## Protein FAM83F (FAM83F) in Homo sapiens

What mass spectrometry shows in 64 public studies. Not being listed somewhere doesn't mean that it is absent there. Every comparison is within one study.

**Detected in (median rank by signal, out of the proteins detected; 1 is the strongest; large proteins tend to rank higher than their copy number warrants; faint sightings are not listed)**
• saliva [rank 720 of 1000 (1 study)]
• urothelial cells (Homo sapiens with BK polyomavirus) [rank 2400 of 7500 (1 study)]
• urothelial cells [rank 2500 of 7500 (1 study)]
• N/TERT-1 keratinocytes [rank 2700 of 6900 (1 study)]
• skin [rank 2300 of 4100 (2 studies, 1400 to 3300)]
• keratinocytes [rank 2400 of 4000 (2 studies, 1900 to 2900)]
• esophagus [rank 2900 of 6000 (1 study)]
• NCI-H1568 cells [rank 3300 of 7200 (1 study)]
• NCI-H660 cells [rank 4000 of 9500 (1 study)]
• jejunal enterocytes [rank 3400 of 6200 (1 study)]
• KM12 cells [rank 3700 of 6700 (1 study)]
• GP2d cells [rank 3700 of 6200 (1 study)]
• embryoid bodies [rank 4700 of 9500 (1 study)]
• organotypic epidermis [rank 3900 of 6700 (1 study)]
• embryonic stem cells [rank 4300 of 7900 (2 studies, 2500 to 6100)]
• HCT-15 cells [rank 3600 of 5400 (1 study)]
• SNU-C5 cells (Homo sapiens with Escherichia coli) [rank 4600 of 9100 (1 study)]
• SNU-C5 cells [rank 4400 of 8000 (1 study)]
• bronchial epithelial cells (Homo sapiens with Severe acute respiratory syndrome coronavirus 2) [rank 3600 of 5400 (1 study)]
• BT-20 cells [rank 4400 of 8100 (1 study)]
• 22Rv1 cells [rank 4300 of 7300 (1 study)]
• SU.86.86 cells [rank 4400 of 7900 (1 study)]
• bronchial epithelial cells (Homo sapiens with Severe acute respiratory syndrome-related coronavirus) [rank 3700 of 5400 (1 study)]
• MCF10A cells [rank 4300 of 7300 (3 studies, 1000 to 5000)]
• LS180 cells [rank 5300 of 11000 (1 study)]
• induced hepatocytes [rank 4100 of 5900 (1 study)]
• jejunal mucosa [rank 4300 of 6400 (1 study)]
• LS1034 cells [rank 4700 of 7900 (1 study)]
• SW480 cells [rank 4500 of 6900 (1 study)]
• transplanted colon organoids [rank 4400 of 6700 (1 study)]
• skin organoid epidermis [rank 4600 of 7100 (1 study)]
• HCT116 cells [rank 4900 of 7800 (7 studies, 3300 to 6300)]
• TT cells [rank 4900 of 8100 (1 study)]
• prostate cancer cells [rank 5100 of 8400 (2 studies, 4300 to 5900)]
• renal proximal tubular epithelial cells [rank 4900 of 7500 (1 study)]
• 1321N1 cells [rank 6000 of 11000 (1 study)]
• renal proximal tubular epithelial cells (Homo sapiens with BK polyomavirus) [rank 5000 of 7500 (1 study)]
• colon organoids [rank 5000 of 7500 (1 study)]
• induced pluripotent stem cells [rank 5200 of 8000 (5 studies, 4600 to 5600)]
• LNCaP cells [rank 5500 of 8800 (1 study)]
• HaCaT cells [rank 5600 of 9000 (2 studies, 5600 to 5700)]
• KYSE-270 cells [rank 5500 of 8300 (1 study)]
• COR-L24 cells [rank 5700 of 8500 (1 study)]
• Huh7 cells [rank 6600 of 11000 (1 study)]
• SW1463 cells [rank 6000 of 8600 (1 study)]
• iPSC-derived cardiomyocytes [rank 6800 of 11000 (1 study)]

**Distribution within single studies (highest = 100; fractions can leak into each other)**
• upper aerodigestive tract cancer cell lines 100, esophagus cancer cell lines 82, large intestine cancer cell lines 75, stomach cancer cell lines 54, down to thyroid cancer cells 15
• HCC1569 cells 100, HCC70 cells 84, HCC1954 cells 53, HCC1187 cells 52, down to LCC2 cells 17
• HCC1419 cells 100, SUM149PT cells 79, HCC38 cells 58, BT-20 cells 48, down to CAL-51 cells 19
• HCC2157 cells 100, SUM185PE cells 74, HCC1599 cells 53, MDA-MB-468 cells 37, down to MDA-MB-231 cells 24
• KARPAS-45 cells 100, A3 cells 31, TALL-104 cells 15, ALL-PO cells 12, down to REH cells 8

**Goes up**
• FACS-sorted erythroid cells from in vitro differentiation of human CD34+ hematopoietic stem and progenitor cells; orthochromatic stage vs polychromatophilic stage: 1.8-fold (n=4)
• human HCT116 colorectal cancer cells; BRG1 knockout after 8 months vs early time point: 1.7-fold (n=2)
• human induced pluripotent stem cells 201B7 vs human dermal fibroblasts HDF1388 in culture; iPSC 201B7 vs parental dermal fibroblasts: quantified only in iPSC (n=3)
• human Ff-I01 iPSCs differentiated into hepatocyte-like cells in 2D culture; day 4 of differentiation vs day 0 iPSCs: 1.8-fold (n=2)
• human Ff-I01 iPSCs differentiated into hepatocyte-like cells in 2D culture; day 7 of differentiation vs day 0 iPSCs: 2.5-fold (n=3)
• human Ff-I01 iPSCs differentiated into hepatocyte-like cells in 2D culture; day 9 of differentiation vs day 0 iPSCs: 2.7-fold (n=3)
• human Ff-I01 iPSCs differentiated into hepatocyte-like cells in 2D culture; day 11 of differentiation vs day 0 iPSCs: 3-fold (n=3); this study has 2 more such comparisons
• human LNCaP cells grown in charcoal-stripped serum medium; 10 nM R1881 vs ethanol vehicle: 2-fold (n=3)
• early-stage non-small cell lung cancer tumours; squamous cell carcinoma vs adenocarcinoma: 2.2-fold (n=32)
• early-stage non-small cell lung cancer tumours; large cell neuroendocrine carcinoma vs adenocarcinoma: 3.3-fold (n=10)
• human VCaP prostate cancer cells after 2 days in hormone-deprived medium; 1 nM R1881 for 14 h vs DMSO: 3-fold (n=3)

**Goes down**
• 10-week cortical organoids differentiated from human induced pluripotent stem cells vs human induced pluripotent stem cells (UCLiOO017-A-1 line); cortical organoids (IDMA medium) vs undifferentiated iPSCs: quantified only in iPSC (n=3)
• embryoid bodies differentiated from human H9 embryonic stem cells vs human H9 embryonic stem cells; embryoid body differentiation vs undifferentiated stem cells: 1.7-fold (n=3)
• embryoid bodies differentiated from human HS980 embryonic stem cells vs human HS980 embryonic stem cells; embryoid body differentiation vs undifferentiated stem cells: 1.7-fold (n=3)
• human HCT116 cells; indisulam (24 h) vs DMSO: 1.7-fold (n=6)
• H9 human embryonic stem cells differentiating into induced neurons by NGN2 induction; day 1 vs day 0 of neuronal differentiation: 1.8-fold (n=2)
• H9 human embryonic stem cells differentiating into induced neurons by NGN2 induction; day 2 vs day 0 of neuronal differentiation: 5.4-fold (n=2)
• H9 human embryonic stem cells differentiating into induced neurons by NGN2 induction; day 4 vs day 0 of neuronal differentiation: 23-fold (n=2)
• H9 human embryonic stem cells differentiating into induced neurons by NGN2 induction; day 6 vs day 0 of neuronal differentiation: 50-fold (n=2); this study has 3 more such comparisons
• human iPSC-derived cells carrying doxycycline-inducible NGN2, cultured feeder-free; day 7 of neuronal induction vs undifferentiated iPSCs: quantified only in iPSC (n=3)
• human iPSC-derived cells carrying doxycycline-inducible NGN2, cultured feeder-free; day 14 of neuronal induction vs undifferentiated iPSCs: quantified only in iPSC (n=3)
• human KOLF2.1J iPSCs differentiated into neurons in culture; day 3 of neuronal differentiation vs undifferentiated iPSCs: 6.8-fold (n=5)
• human KOLF2.1J iPSCs differentiated into neurons in culture; day 7 of neuronal differentiation vs undifferentiated iPSCs: 4.9-fold (n=5)
• human KOLF2.1J iPSCs differentiated into neurons in culture; day 10 of neuronal differentiation vs undifferentiated iPSCs: 4-fold (n=5)
• human KOLF2.1J iPSCs differentiated into neurons in culture; day 14 of neuronal differentiation vs undifferentiated iPSCs: 7-fold (n=5); this study has 2 more such comparisons
• laser-microdissected cells from formalin-fixed prostate tissue of a patient with signet ring cell carcinoma; signet ring carcinoma cells vs non-cancerous epithelial cells: 2.1-fold (n=3)
• human naive pluripotent stem cells differentiated in 2D culture toward trophectoderm; 2% DMSO vs N2B27 medium without DMSO: 1.6-fold

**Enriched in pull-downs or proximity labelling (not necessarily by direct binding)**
• antibody pull-downs from live cultured human cells; 2E7 antibody pull-down vs control IgG pull-down, both with in situ crosslinking: quantified only in 2E7 crosslinked (n=2)

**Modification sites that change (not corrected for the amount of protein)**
• S4 phosphorylation (Q8NEG4): human OE19 oesophageal adenocarcinoma cells; lapatinib (24 h) vs DMSO: 1.8-fold higher (n=3)
• S4 phosphorylation (Q8NEG4): human OVCAR5 ovarian cancer cells; cisplatin for 24 h vs untreated, V5-CT45 cells: 1.9-fold lower (n=4)
• S4 phosphorylation (Q8NEG4): human pluripotent stem cells differentiating into cerebral organoids; 4 days vs 0 min of differentiation: 2-fold lower (n=4)
• S479 phosphorylation (Q8NEG4): human DLD-1 cells; 10% serum (10 min) vs untreated: 2.5-fold lower (n=4)
• S479 phosphorylation (Q8NEG4): human pluripotent stem cells differentiating into cerebral organoids; 1 day vs 0 min of differentiation: 1.9-fold lower (n=4)
• S479 phosphorylation (Q8NEG4): human pluripotent stem cells differentiating into cerebral organoids; 4 days vs 0 min of differentiation: 4.3-fold lower (n=4)
• S479 phosphorylation (Q8NEG4): human pluripotent stem cells differentiating into cerebral organoids; 8 days vs 0 min of differentiation: 4.5-fold lower (n=4)
• S61 phosphorylation (Q8NEG4): human pluripotent stem cells differentiating into cerebral organoids; 4 days vs 0 min of differentiation: 1.4-fold lower (n=4)